== Xaa-Pro aminopeptidase 1 (EGM_18350), Macaca fascicularis ==

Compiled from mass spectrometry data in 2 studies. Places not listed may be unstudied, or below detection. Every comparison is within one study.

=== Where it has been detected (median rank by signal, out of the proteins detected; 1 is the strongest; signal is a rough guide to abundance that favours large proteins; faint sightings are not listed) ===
* spinal cord  no. 1400 of 5200 (1 study)
* cerebral cortex  no. 1500 of 5300 (1 study)
* liver  no. 3000 of 4300 (1 study)